## Uroplakin-2 (Upk2), Mus musculus [P38575]

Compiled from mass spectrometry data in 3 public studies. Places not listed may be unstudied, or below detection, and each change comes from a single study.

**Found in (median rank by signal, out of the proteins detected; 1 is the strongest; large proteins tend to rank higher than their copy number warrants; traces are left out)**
- urinary catheter (Mus musculus with Enterococcus faecalis) [#83 of 140 (1 study)]
- urine [#720 of 2000 (1 study)]

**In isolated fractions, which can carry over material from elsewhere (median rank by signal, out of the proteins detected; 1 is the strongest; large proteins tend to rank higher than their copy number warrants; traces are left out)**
- urinary bladder, integral membranes [#240 of 1800 (1 study)]

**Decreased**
- 24 h urine collections from adult LRP2(fl/fl);apoE-Cre mice; proximal tubule megalin deletion vs Cre-negative control, before cardiac arrest and CPR: 9× (n=2)